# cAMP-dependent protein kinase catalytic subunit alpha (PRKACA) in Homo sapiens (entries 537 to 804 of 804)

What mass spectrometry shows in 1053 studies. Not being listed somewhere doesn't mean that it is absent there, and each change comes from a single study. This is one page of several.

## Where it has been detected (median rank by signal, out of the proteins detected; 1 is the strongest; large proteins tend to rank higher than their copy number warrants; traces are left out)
  pericytes — rank 3100 of 6500 (1 study)
  JSQ-3 cells — rank 2200 of 3300 (1 study)
  cervical squamous cell carcinoma cells — rank 3100 of 6300 (1 study)
  HUVEC-CS cells — rank 3000 of 5900 (1 study)
  renal proximal tubular epithelial cells — rank 3400 of 7500 (1 study)
  U1 cells (Homo sapiens with Human immunodeficiency virus 1) — rank 3200 of 6400 (1 study)
  WM239A cells — rank 3400 of 7200 (1 study)
  renal proximal tubular epithelial cells (Homo sapiens with BK polyomavirus) — rank 3500 of 7500 (1 study)
  Capan-2 cells — rank 2800 of 4900 (1 study)
  Kasumi-1 cells — rank 2800 of 5000 (2 studies, 2400 to 3300)
  cancer cell lines — rank 3400 of 6900 (2 studies, 3200 to 3500)
  mesangial cells — rank 3300 of 6800 (1 study)
  SK-MEL-28 cells — rank 4300 of 11000 (1 study)
  cultured cancer cells — rank 3800 of 8300 (1 study)
  HEL92.1.7 cells — rank 3200 of 5800 (1 study)
  Huh7 cells (Homo sapiens with SARS coronavirus) — rank 3300 of 6500 (1 study)
  giant cell tumor of bone cells — rank 3500 of 7000 (1 study)
  RCC4 cells — rank 3300 of 6300 (1 study)
  HPAF-II cells — rank 2900 of 4900 (1 study)
  SNU-423 cells — rank 3400 of 6600 (1 study)
  SD-1 cells — rank 3200 of 5700 (1 study)
  LM3 cells — rank 3100 of 5300 (1 study)
  hepatic stellate cells — rank 3500 of 6400 (1 study)
  OVCAR-8 cells — rank 3400 of 6300 (2 studies, 2400 to 4500)
  HL-60 cells — rank 3300 of 5800 (2 studies, 2700 to 3900)
  LS180 cells — rank 4600 of 11000 (1 study)
  1321N1 cells — rank 4600 of 11000 (1 study)
  proximal tubular epithelial cells — rank 3500 of 6400 (1 study)
  SK-MEL-147 cells — rank 4000 of 8000 (1 study)
  RS4;11 cells — rank 3400 of 5800 (1 study)
  ML-2 cells — rank 3400 of 5800 (1 study)
  pericytes (Homo sapiens with Human immunodeficiency virus 1 with Severe acute respiratory syndrome coronavirus 2) — rank 3600 of 6500 (1 study)
  OCI-AML5 cells — rank 3400 of 5900 (1 study)
  A549 cells (Homo sapiens with Severe acute respiratory syndrome coronavirus 2) — rank 3000 of 4500 (3 studies, 2300 to 4600)
  pericytes (Homo sapiens with Severe acute respiratory syndrome coronavirus 2) — rank 3600 of 6500 (1 study)
  peripheral blood leukemia cells — rank 3400 of 5600 (2 studies, 3000 to 3800)
  urothelial cells (Homo sapiens with BK polyomavirus) — rank 3900 of 7500 (1 study)
  KG-1a cells — rank 3500 of 6000 (1 study)
  SCaBER cells — rank 3300 of 5400 (1 study)
  iPSC-derived cardiomyocyte differentiation culture — rank 3000 of 4400 (1 study)
  urothelial cells — rank 4000 of 7500 (1 study)
  fibroblasts — rank 3500 of 5700 (4 studies, 1900 to 5100)
  embryoid bodies — rank 4000 of 7200 (1 study)
  HFFF2 cells (Homo sapiens with Human betaherpesvirus 5) — rank 3900 of 6800 (1 study)
  H4 cells — rank 3400 of 5100 (1 study)
  astrocytes (Homo sapiens with Severe acute respiratory syndrome coronavirus 2) — rank 3500 of 5600 (1 study)
  SIG-M5 cells — rank 3600 of 5800 (1 study)
  kidney tubules — rank 3300 of 5000 (1 study)
  KG-1 cells — rank 3700 of 6000 (1 study)
  PL-21 cells — rank 3600 of 5700 (1 study)
  astrocytes (Homo sapiens with Human immunodeficiency virus 1 with Severe acute respiratory syndrome coronavirus 2) — rank 3600 of 5600 (1 study)
  NB4 cells — rank 3800 of 6000 (1 study)
  differentiated neural progenitor cells — rank 3800 of 5900 (1 study)
  BLM cells — rank 4400 of 7700 (1 study)
  AML cells — rank 3900 of 6000 (1 study)
  OCI-AML2 cells — rank 3900 of 6100 (1 study)
  NCI-H1568 cells — rank 4300 of 7200 (1 study)
  kidney tubulointerstitium — rank 4200 of 6800 (1 study)
  cultured breast cell line — rank 4300 of 6900 (1 study)
  SKM-1 cells — rank 4000 of 6000 (1 study)
  PLB-985 cells — rank 4000 of 5900 (1 study)
  OCI-Ly1 cells — rank 4800 of 7900 (1 study)
  IMR-90 cells — rank 4800 of 7500 (1 study)
  fibroblasts (Homo sapiens with Murine respirovirus) — rank 5100 of 7300 (1 study)
  trophectoderm-like cells — rank 5500 of 8600 (1 study)
  iPSC-derived dopaminergic neurons — rank 6100 of 8800 (1 study)

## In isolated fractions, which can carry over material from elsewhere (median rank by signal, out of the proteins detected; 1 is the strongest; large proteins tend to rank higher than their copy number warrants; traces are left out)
  KE-37 cells, centrosomes — rank 66 of 3000 (1 study)
  iPSC-derived cortical neurons, insoluble fraction — rank 270 of 3200 (1 study)
  HEK293T cells, lysosomes — rank 330 of 2600 (1 study)
  seminal plasma, extracellular vesicles — rank 320 of 2200 (1 study)
  Ewing sarcoma xenograft tumors, plasma membrane (Homo sapiens with Mus musculus) — rank 300 of 1800 (1 study)
  red blood cells, membranes — rank 250 of 1100 (1 study)
  MCF7 cells, extracellular vesicles — rank 400 of 2600 (1 study)
  MRC-5 cells, membranes — rank 240 of 870 (1 study)
  NB-EBC1 cells, plasma membrane — rank 600 of 5000 (1 study)
  IMR-5 cells, plasma membrane — rank 590 of 4500 (1 study)
  bronchial epithelial cells, mucus — rank 550 of 4000 (1 study)
  white matter, extracellular vesicles — rank 570 of 3500 (1 study)
  nasal epithelial cells, mucus — rank 620 of 4000 (1 study)
  Expi293F cells, extracellular vesicles — rank 530 of 2900 (1 study)
  NGP cells, plasma membrane — rank 740 of 5500 (1 study)
  HEK293T cells, gel filtration complex fractions — rank 400 of 1500 (1 study)
  neuroblastoma xenograft, plasma membrane — rank 700 of 4400 (1 study)
  HUVEC, culture medium — rank 600 of 3100 (1 study)
  apoptotic bodies, extracellular vesicles — rank 520 of 2200 (1 study)
  platelets, secretome — rank 500 of 1900 (1 study)
  SH-SY5Y cells, mitochondria — rank 700 of 3000 (1 study)
  MM.1S cells, cell surface — rank 700 of 2900 (1 study)
  SH-SY5Y cells, plasma membrane — rank 880 of 4600 (1 study)
  BEAS-2B cells, nucleus — rank 790 of 3600 (1 study)
  PC-3 cells, extracellular vesicles — rank 800 of 3600 (1 study)
  NBL-S cells, plasma membrane — rank 970 of 4800 (1 study)
  HEK293 cells, cytosol — rank 960 of 3500 (1 study)
  K562 cells, NP-40-soluble fraction — rank 1200 of 5400 (1 study)
  plasma cells, cell surface — rank 980 of 3500 (1 study)
  engineered vascular tissue, ECM-enriched extract (guanidine) — rank 1500 of 7800 (1 study)
  kidney organoids, cellular fraction — rank 1100 of 4100 (1 study)
  Jurkat cells, extracellular vesicles — rank 1000 of 3600 (1 study)
  engineered vascular tissue, soluble extract — rank 1600 of 8100 (1 study)
  SK-N-BE(2)-C cells, plasma membrane — rank 1300 of 4900 (1 study)
  glioblastoma cells, mitochondria-associated membranes — rank 1700 of 7500 (1 study)
  NLF cells, plasma membrane — rank 1300 of 4300 (1 study)
  HEK293T cells, microsomes — rank 1600 of 6400 (1 study)
  HEK293F cells, cytoplasm — rank 1700 of 5700 (1 study)
  fibroblasts, cytosol (Homo sapiens with Murine respirovirus) — rank 1700 of 5900 (1 study)

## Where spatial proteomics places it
  cytoplasm — MRC-5 cells, fibroblasts, liver

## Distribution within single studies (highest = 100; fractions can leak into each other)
  thyroid cancer cells 100, central nervous system cancer cell lines 98, breast cancer cell lines 93, soft tissue cancer cell lines 73, down to esophagus cancer cell lines 42
  HCC1187 cells 100, MCF7 cells 88, HCC70 cells 76, HCC1937 cells 75, down to SK-BR-3 cells 53
  MDA-MB-157 cells 100, MCF7 cells 76, HCC38 cells 59, SUM149PT cells 57, down to BT-20 cells 44
  cortical neurons 100, neural progenitor cells 13, induced pluripotent stem cells 8
  foreskin fibroblasts 100, embryoid bodies 36, induced pluripotent stem cells 22
  RKO cells 100, HT-29 cells 80, induced pluripotent stem cells 37
  foreskin fibroblasts 100, embryoid bodies 59, embryonic stem cells 43
  foreskin fibroblasts 100, embryoid bodies 54, embryonic stem cells 38
  Mono-Mac-6 cells 100, UT-7 cells 92, OCI-AML3 cells 83, SET-2 cells 78, down to EOL-1 cells 29
  COG-LL-394h cells 100, TALL-104 cells 83, COG-LL-355h cells 82, COG-LL-332h cells 71, down to 697 cells 30
  COR-L24 cells 100, TT cells 46, SU.86.86 cells 20, KYSE-270 cells 19
  adipocytes 100, white adipose tissue 48, stromal vascular fraction 25
  RPE1 cells 100, HEK293T cells 88, HCT116 cells 81, U2OS cells 55
  SNU-387 cells 100, Hep3B cells 58, Huh7 cells 45, SNU-182 cells 40, down to HLE cells 18
  MCF7 cells 100, NCI-H2030 cells 73, K562 cells 70, NCI-H1975 cells 65, down to BLM cells 29
  PANC-1 cells 100, MIA PaCa-2 cells 86, SW1990 cells 84, Panc 10.05 cells 72, down to AsPC-1 cells 38
  SNU-387 cells 100, Hep3B cells 58, PH5CM-LTb1 cells 48, Huh7 cells 46, down to HLE cells 18
  NCI-H1975 cells culture medium 100, NCI-H23 cells culture medium 87, NCI-H1437 cells culture medium 49

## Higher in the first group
  22Rv1 prostate cancer cells vs benign RWPE-1 cells, both in MEM — human 22Rv1 prostate cancer cells vs human RWPE-1 benign prostate epithelial cells — 2.5× (n=3)
  osteogenic induction for 14 days vs growth medium (day 0), mock control cells — human ASC/TERT1 adipose-derived mesenchymal stem cells carrying an empty vector — 2.2× (n=3)
  24 h after induction vs uninduced, both DMSO vehicle — chromatin fraction of human BLaER1 cells — 1.7× (n=3)
  day 43 vs day 0 of differentiation — human cerebral organoids derived from stem cells — 1.5× (n=4)
  day 70 vs day 0 of differentiation — human cerebral organoids derived from stem cells — 1.8× (n=4)
  day 120 vs day 0 of differentiation — human cerebral organoids derived from stem cells — 1.9× (n=4)
  neurons vs neural progenitor cells — cortical neurons differentiated from human induced pluripotent stem cells vs neural progenitor cells differentiated from human induced pluripotent stem cells — 6.3× (n=6)
  cortical organoids (IDMA medium) vs undifferentiated iPSCs — 10-week cortical organoids differentiated from human induced pluripotent stem cells vs human induced pluripotent stem cells (UCLiOO017-A-1 line) — 3.4× (n=3)
  cortical organoids (BrainPhys medium) vs undifferentiated iPSCs — 10-week cortical organoids differentiated from human induced pluripotent stem cells vs human induced pluripotent stem cells (UCLiOO017-A-1 line) — 2.7× (n=3)
  rosiglitazone vs solvent control — adipocytes differentiated in culture from stromal vascular fraction cells of human subcutaneous adipose tissue — 2.2× (n=7)
  embryoid bodies vs iPSCs — embryoid bodies differentiated from human hi12 iPSCs vs human hi12 induced pluripotent stem cells — 1.6× (n=3)
  embryoid body differentiation vs undifferentiated stem cells — embryoid bodies differentiated from human H9 embryonic stem cells vs human H9 embryonic stem cells — 1.4× (n=3)
  embryoid body differentiation vs undifferentiated stem cells — embryoid bodies differentiated from human HS980 embryonic stem cells vs human HS980 embryonic stem cells — 1.4× (n=3)
  MG132 vs DMSO in cysteine-free medium — human HEK293T cells — 2.1× (n=4)
  LYSET knockout vs wild type — lysosomes purified from human HEK293T cells — 4.9× (n=3)
  day 20 of HC3X differentiation vs day 0 undifferentiated — human induced pluripotent stem cells undergoing hepatogenic differentiation — 6.8× (n=4)
  PSTK knockout vs wild type — human HT-1080 cells — 1.6× (n=5)
  Ngn2-induced neurons (18 days) vs hiPSCs — human hiPSC-derived Ngn2-induced neurons vs human hiPSCs — 5.4× (n=2)
  day 4 vs day 0 of neuronal differentiation — H9 human embryonic stem cells differentiating into induced neurons by NGN2 induction — 1.5× (n=2)
  day 6 vs day 0 of neuronal differentiation — H9 human embryonic stem cells differentiating into induced neurons by NGN2 induction — 1.7× (n=2)
  day 8 vs day 0 of neuronal differentiation — H9 human embryonic stem cells differentiating into induced neurons by NGN2 induction — 1.9× (n=2)
  day 10 vs day 0 of neuronal differentiation — H9 human embryonic stem cells differentiating into induced neurons by NGN2 induction — 2× (n=2); this study has 2 more such comparisons
  9 days of differentiation vs undifferentiated iPSCs — human iPSC-derived NGN2-induced glial-free excitatory neurons (igNeurons) differentiated from iPSCs — 11× (n=3)
  day 40 neurons vs undifferentiated iPSCs — human iPSC-derived NGN2-induced glial-free excitatory neurons (igNeurons) differentiated from iPSCs — 25× (n=3)
  ATG12 knockout vs wild type — human H9 embryonic stem cell-derived induced neurons at day 20 of differentiation — 1.8× (n=4)
  day 7 of neuronal induction vs undifferentiated iPSCs — human iPSC-derived cells carrying doxycycline-inducible NGN2, cultured feeder-free — 2.9× (n=3)
  day 14 of neuronal induction vs undifferentiated iPSCs — human iPSC-derived cells carrying doxycycline-inducible NGN2, cultured feeder-free — 3.7× (n=3)
  day 60 vs day 5 of maturation, wild type — human iPSC-derived cardiomyocytes — 6.3× (n=3)
  day 60 vs day 5 of maturation, cTnC D65A mutant — human iPSC-derived cardiomyocytes — 8.8× (n=3)
  day 17 of differentiation vs day 0 — human induced pluripotent stem cells differentiated into keratinocytes in culture — 2.2× (n=5)
  day 3 of neuronal differentiation vs undifferentiated iPSCs — human KOLF2.1J iPSCs differentiated into neurons in culture — 2.3× (n=5)
  day 7 of neuronal differentiation vs undifferentiated iPSCs — human KOLF2.1J iPSCs differentiated into neurons in culture — 4.6× (n=5)
  day 10 of neuronal differentiation vs undifferentiated iPSCs — human KOLF2.1J iPSCs differentiated into neurons in culture — 7.8× (n=5)
  day 14 of neuronal differentiation vs undifferentiated iPSCs — human KOLF2.1J iPSCs differentiated into neurons in culture — 11× (n=5); this study has 2 more such comparisons
  day 11 of differentiation vs day 0 iPSCs — human Ff-I01 iPSCs differentiated into hepatocyte-like cells in 2D culture — 1.5× (n=3)
  day 13 of differentiation vs day 0 iPSCs — human Ff-I01 iPSCs differentiated into hepatocyte-like cells in 2D culture — 1.9× (n=3)
  day 17 of differentiation vs day 0 iPSCs — human Ff-I01 iPSCs differentiated into hepatocyte-like cells in 2D culture — 3.9× (n=2)
  day 21 of differentiation vs day 0 iPSCs — human Ff-I01 iPSCs differentiated into hepatocyte-like cells in 2D culture — 3.2× (n=3)
  apical-out suspension culture vs Matrigel culture, both in differentiation medium for 6 days — human jejunal enteroids derived from adult stem cells — 1.7× (n=4)
  chronic BRAF-inhibitor resistant vs parental, both DMSO-treated — human K029A melanoma cells — 1.5× (n=3)
  differentiation day 3 (72 h) vs proliferating myoblasts (day -1) — immortalized human KM155C25 skeletal muscle satellite cells — 1.3× (n=3)
  differentiation day 4 (96 h) vs proliferating myoblasts (day -1) — immortalized human KM155C25 skeletal muscle satellite cells — 1.4× (n=3)
  hepatocellular carcinoma vs intrahepatic cholangiocarcinoma on normal liver — fresh-frozen tumour tissue from patients with liver or bile duct cancers — 1.8× (n=6)
  LNCaP prostate cancer cells vs benign RWPE-1 cells, both in MEM — human LNCaP prostate cancer cells vs human RWPE-1 benign prostate epithelial cells — 1.9× (n=3)
  day 15 of differentiation vs day 0, wild type — human LUHMES cells differentiated towards neurons in culture — 5.9× (n=3)
  TGF-β1 (10 days) vs untreated — human MCF10A cells — 1.4× (n=2)
  cisplatin-resistant vs cisplatin-sensitive — human MDA-MB-231 triple-negative breast cancer cells — 1.7× (n=3)
  cisplatin-resistant vs cisplatin-sensitive — human MDA-MB-231 triple-negative breast cancer cells — 1.5× (n=3)
  palbociclib (7 days) vs DMSO, in serum-containing medium — human MDA-MB-231 breast cancer cells — 1.5× (n=2)
  palbociclib (7 days) vs DMSO — serum-free culture medium of human MDA-MB-231 breast cancer cells — 1.6× (n=3)
  MDA-MB-231 triple-negative breast cancer cells vs non-tumorigenic MCF-10A cells — human MDA-MB-231 breast cancer cells vs human MCF-10A breast epithelial cells — 1.6× (n=9)
  radioresistant vs parental (radiosensitive) — human MDA-MB-231 triple-negative breast cancer cells — 2× (n=3)
  10 nM crenolanib plus 50 nM HPI-1 vs DMSO control — extracellular vesicles secreted by human MOLM-14 acute myeloid leukemia cells — 1.3× (n=3)
  IGF1 supplementation vs none, day 10 of differentiation — primary human myotubes differentiated in culture from skeletal muscle myoblasts in serum-free medium — 1.6× (n=4)
  day 10 vs day 1 of differentiation, with IGF1 — primary human myotubes differentiated in culture from skeletal muscle myoblasts in serum-free medium — 1.6× (n=4)
  3D neurosphere culture vs 2D monolayer culture — iPSC-derived neural stem cells from human donors — 1.7× (n=5)
  PC3 prostate cancer cells vs benign RWPE-1 cells, both in MEM — human PC3 prostate cancer cells vs human RWPE-1 benign prostate epithelial cells — 3.6× (n=3)
  doxycycline-induced EWSR1-FLI1 knockdown vs untreated — human RD-ES Ewing sarcoma cells with doxycycline-inducible EWSR1-FLI1 shRNA — 1.6× (n=3)
  palbociclib alone (enlarged) vs palbociclib plus Torin1 for 6 days — human RPE1 cells arrested in G1 with palbociclib — 1.4× (n=3)
  retinoic acid (7 days) vs vehicle — human SH-SY5Y neuroblastoma cells — 1.8× (n=3)
  heterozygous USP7 knockout vs wild type, undifferentiated — human SH-SY5Y neuroblastoma cells — 1.8× (n=3)
  heterozygous USP7 knockout vs wild type, differentiated — human SH-SY5Y neuroblastoma cells — 1.9× (n=3)
  retinoic acid in 10% FBS for 6 days vs undifferentiated — human SH-SY5Y neuroblastoma cells — 2.1× (n=3)
  retinoic acid in 3% FBS for 6 days vs undifferentiated — human SH-SY5Y neuroblastoma cells — 2.1× (n=3)
  8 days vs 0 min of differentiation — human pluripotent stem cells differentiating into cerebral organoids — 1.5× (n=4)
  day 90 vs day 60 — intact dorsal forebrain-enriched telencephalic organoids grown from human H9 embryonic stem cells — 1.3× (n=3)
  2% DMSO vs N2B27 medium without DMSO — human naive pluripotent stem cells differentiated in 2D culture toward trophectoderm — 2.9×
  1 nM R1881 for 28 h vs DMSO — human VCaP prostate cancer cells after 2 days in hormone-deprived medium — 1.6× (n=3)

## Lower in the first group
  CR-1-31-B (10 nM, 36 h) vs DMSO — human A375 melanoma cells — 1.6× (n=4)
  term vs second trimester gestation — extracellular vesicles isolated from human amniotic fluid — 2× (n=6)
  EBV infection (2 days) vs uninfected — primary B cells isolated from human peripheral blood and cultured — 1.3× (n=3)
  EBV infection (4 days) vs uninfected — primary B cells isolated from human peripheral blood and cultured — 1.5× (n=3)
  EBV infection (7 days) vs uninfected — primary B cells isolated from human peripheral blood and cultured — 1.7× (n=3)
  EBV infection (14 days) vs uninfected — primary B cells isolated from human peripheral blood and cultured — 1.7× (n=3)
  EBV infection (28 days) vs uninfected — primary B cells isolated from human peripheral blood and cultured — 1.5× (n=3)
  ML-792 (SUMOi) vs DMSO, 24 h after induction — chromatin fraction of human BLaER1 cells — 1.8× (n=3)
  RS-35d (20 µM, 24 h) vs DMSO vehicle — human BxPC-3 pancreatic ductal adenocarcinoma cells — 4.1× (n=3)
  neoplastic parenchyma vs histologically healthy acinar parenchyma — microdissected parenchymal regions of pancreas from pancreatic ductal adenocarcinoma patients — 1.8× (n=9)
  HCMV infection (72 h) vs mock, in wild-type cells — human HFF-1 foreskin fibroblasts — 1.5× (n=4)
  HCMV infection (72 h) vs mock, in ZAP knockout cells — human HFF-1 foreskin fibroblasts — 1.6× (n=4)
  iPSC 201B7 vs parental dermal fibroblasts — human induced pluripotent stem cells 201B7 vs human dermal fibroblasts HDF1388 in culture — 4.8× (n=3)
  imatinib-resistant ImR vs parental K562, both drug-free — human K562 chronic myeloid leukemia cells and their imatinib-resistant derivative ImR — 1.4× (n=4)
  50 µM forskolin (24 h) vs ethanol solvent control — human KGN granulosa tumor cells — 1.7× (n=3)
  formalin-fixed paraffin-embedded vs fresh frozen preservation — WHO grade I meningioma tumour tissue from patients — 2.3× (n=8)
  day 120 vs day 40 in hSYN1::dTomato+ neurons — hSYN1::dTomato-positive cells FACS-sorted from telencephalic organoids grown from human H9 dual reporter stem cells — 1.4× (n=3)
  500 nM brequinar (7 days) vs DMSO — human PaTu-8902 pancreatic cancer cells — 1.4× (n=3)
  5 uM brequinar (7 days) vs DMSO — human PaTu-8902 pancreatic cancer cells — 3× (n=3)
  day 8 vs day 0 of neuronal induction, 3D culture — human ReNcell neural stem cells differentiated into neurons — 1.5× (n=2)
  day 18 vs day 0 of neuronal induction, 3D culture — human ReNcell neural stem cells differentiated into neurons — 1.6× (n=2)
  10 µM TBBPA vs DMSO (8 days) — in vitro differentiated human SGBS adipocytes — 1.9× (n=4)
  10 µM TCBPA vs DMSO (8 days) — in vitro differentiated human SGBS adipocytes — 1.6× (n=4)
  VZV infection (22 h) vs uninfected — human SK-N-BE2 neuroblastoma cells — 4× (n=4)
  oxaliplatin vs untreated, both with OGT knockdown — human SW620 colorectal cancer cells — 4.3× (n=3)
  MVA infection (12 h) vs mock-infected (12 h) — PMA-differentiated human THP-1 macrophages — 1.6× (n=2)
  MVA infection with cytosine arabinoside (12 h) vs mock-infected (12 h) — PMA-differentiated human THP-1 macrophages — 1.5× (n=2)
  fibroid vs myometrium — uterine fibroid tissue from women undergoing surgery vs uterine myometrium tissue from women undergoing surgery for uterine fibroids — 1.5× (n=39)

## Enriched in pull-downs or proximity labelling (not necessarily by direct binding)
  FLAG-RSK3 pull-down vs empty FLAG vector pull-down — anti-FLAG pull-downs from human 293GP cells — 8.8× (n=3)
  Sid bait pull-down vs resin without bait, untreated cells — Sid-bait resin pull-downs from human cultured cells — 5.4× (n=3)
  Sid bait pull-down vs resin without bait, monensin-treated cells — Sid-bait resin pull-downs from human cultured cells — 3× (n=3)
  FLAG-BAD pull-down vs empty vector pull-down — anti-FLAG pull-downs from human HCT116 colon cancer cells — 2.9× (n=6)
  FLAG-PRKAR1A pull-down vs empty vector pull-down — anti-FLAG pull-downs from human HCT116 colorectal cancer cells — 6.9× (n=6)
  GFP-METTL9 pull-down vs GFP alone — GFP-Trap pull-downs from human HEK-293 T-REx Flp-In cells — quantified only in GFP-METTL9 (n=3)
  wild-type PKA C alpha pull-down vs negative control — anti-FLAG pull-downs from human HEK293 cells — 400× (n=2)
  PKA C alpha W197R pull-down vs negative control — anti-FLAG pull-downs from human HEK293 cells — 87× (n=2)
  XO44 probe pull-down vs no-probe control — XO44 probe pull-downs from human HEK293T cells — 3.3× (n=2)
  AKAP2 pull-down vs empty vector pull-down — Strep-Tactin pull-downs from human HEK293T cells — quantified only in AKAP2 bait (n=3)
  TOMM22-FLAG pull-down vs empty vector pull-down, both after tBu-PhoX crosslinking — anti-FLAG pull-downs from mitochondria of human HEK293T cells — 3.9× (n=5)
  FLAG-BAD pull-down vs empty vector pull-down — anti-FLAG pull-downs from human HKE3 colon cancer cells — 3.3× (n=6)
  FLAG-PRKAR1A pull-down vs empty vector pull-down — anti-FLAG pull-downs from human HKE3 colorectal cancer cells — 35× (n=6)
  CDK5RAP2 pull-down vs no-antibody control, DMSO-treated — centrosome-bait immunoprecipitates from iPSC-derived human neural stem cells (day 15) — quantified only in CDK5RAP2 DMSO (n=4)
  CDK5RAP2 pull-down vs no-antibody control, both nocodazole-treated — centrosome-bait immunoprecipitates from iPSC-derived human neural stem cells (day 15) — quantified only in CDK5RAP2 nocodazole (n=4)
  CDK5RAP2 pull-down vs no-antibody control — centrosome-bait immunoprecipitates from iPSC-derived human neurons (day 40) — quantified only in CDK5RAP2 (n=4)
  V5-CT45 pull-down vs V5 alone — anti-V5 pull-downs from human OVCAR5 ovarian cancer cells — quantified only in OVCAR5 V5-CT45 (n=3)

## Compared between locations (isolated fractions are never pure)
  primary adipocytes vs stromal vascular fraction — Homo sapiens — 3.9× higher (n=7)
  immune-enriched vs tumor-enriched cellular neighborhood — archival FFPE triple-negative breast cancer tissue, laser-microdissected cellular neighborhoods — 2.2× higher (n=4)
  cancer-associated fibroblasts vs cancer cell lines — Homo sapiens — 2.3× higher (n=3)
  nucleus vs cytosol, resting cells — Homo sapiens CD4+ T cells — 2.9× lower (n=3)
  membrane/organelle fraction vs cytosol, resting cells — Homo sapiens CD4+ T cells — 1.8× lower (n=3)
  nucleus vs cytoplasm in mock-infected cells — Homo sapiens cultured cells — 1.7× lower (n=4)
  cultured fibroblasts vs cultured keratinocytes — Homo sapiens — 2.7× higher (n=5)
  fibroblasts vs iPSCs — Homo sapiens — 4.6× higher (n=3)
  foreskin fibroblasts vs H9 embryonic stem cells — Homo sapiens — 2.3× higher (n=3)
  foreskin fibroblasts vs HS980 embryonic stem cells — Homo sapiens — 2.6× higher (n=3)
  tumor cell regions vs cancer-associated fibroblast regions — Homo sapiens — 2× lower (n=3)
  nuclear fraction vs cytoplasmic fraction — Homo sapiens HEK293F cells — 2.1× lower (n=4)
  HLE cells vs PH5CH hepatocytes — Homo sapiens — 1.7× lower (n=3)
  HT-29 cells vs iPSCs — Homo sapiens — 2× higher (n=3)
  low-density vs normal-density neutrophils, both from G-CSF-treated donors — Homo sapiens — 3.6× lower (n=6)
  low-density vs normal-density neutrophils, both after surgery — Homo sapiens — 7.3× lower (n=4)
  hSYN1::dTomato+ neurons vs SOX2::EGFP+ progenitors at day 40 — Homo sapiens — 1.8× higher (n=3)
  hSYN1::dTomato+ neurons vs SOX2::EGFP+ progenitors at day 60 — Homo sapiens — 1.4× higher (n=3)
  hSYN1::dTomato+ neurons vs SOX2::EGFP+ progenitors at day 120 — Homo sapiens — 1.3× higher (n=3)
  islets vs exocrine tissue, non-pregnant — Homo sapiens — 1.5× lower (n=6)
  stroma vs tumor epithelium — Homo sapiens — 1.7× higher (n=15)
  RKO cells vs iPSCs — Homo sapiens — 2.5× higher (n=3)
  large extracellular vesicles vs cell lysate — human SW620 colorectal cancer cells — 2.1× higher (n=3)
  small membrane-bound remnants vs cell lysate — human SW620 colorectal cancer cells — 2× higher (n=3)
  whole adipose tissue vs stromal vascular fraction — Homo sapiens — 2× higher (n=7)

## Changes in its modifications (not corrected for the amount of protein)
  K73 acetylation (P17612): HDAC3 knockout with catalytically inactive HDAC3 vs wild type — human HAP1 cells — 1.3× lower (n=3)
  S339 phosphorylation (P17612): CRP-XL (10 µg/ml, 5 min) vs resting — washed blood platelets from healthy adult volunteers — 1.3× lower (n=5)
  S339 phosphorylation (P17612): 2 µM rosiglitazone vs solvent control — differentiated human SGBS adipocytes at day 12 — 3.7× higher (n=4)
  S339 phosphorylation (P17612): differentiated adipocytes (solvent) vs preadipocytes — differentiated human SGBS adipocytes at day 12 vs human SGBS preadipocytes — 3.2× higher (n=4)
  S339 phosphorylation (P17612): 4 days vs 0 min of differentiation — human pluripotent stem cells differentiating into cerebral organoids — 1.5× higher (n=4)
  S339 phosphorylation (P17612): 8 days vs 0 min of differentiation — human pluripotent stem cells differentiating into cerebral organoids — 2.2× higher (n=4)